**Xlr5b X-linked lymphocyte-regulated 5B, Mus musculus**

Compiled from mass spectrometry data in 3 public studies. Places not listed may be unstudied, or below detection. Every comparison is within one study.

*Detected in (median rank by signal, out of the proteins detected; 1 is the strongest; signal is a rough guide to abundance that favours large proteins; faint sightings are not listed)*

testis | no. 4000 of 8900 (2 studies, 3400 to 4600)

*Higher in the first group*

Klhl13 and Dusp9 heterozygous deletion vs XX wild type [female 1.8 XX mouse embryonic stem cells]: 1.6x (n=6)

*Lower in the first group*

XO vs XX wild type [female 1.8 XX mouse embryonic stem cells]: quantified only in XX wild type (n=6)